# TGGT1_300140 (Putative elongation factor 1-gamma) in Toxoplasma gondii [A0A125YG44]

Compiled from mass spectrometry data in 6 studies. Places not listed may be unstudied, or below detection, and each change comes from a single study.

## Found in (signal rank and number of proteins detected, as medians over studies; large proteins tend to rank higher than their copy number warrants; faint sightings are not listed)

cultured cells	#80 of 2600 (1 study)
tachyzoites	#130 of 4400 (3 studies, 92 to 140)

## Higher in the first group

Toxoplasma gondii infection vs uninfected — cultured human cells — quantified only in infected (n=6)

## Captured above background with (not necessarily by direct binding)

SDHB-HA pull-down vs QCR2-HA pull-down — anti-HA immunoprecipitations from Toxoplasma gondii tachyzoites — 3× (n=4)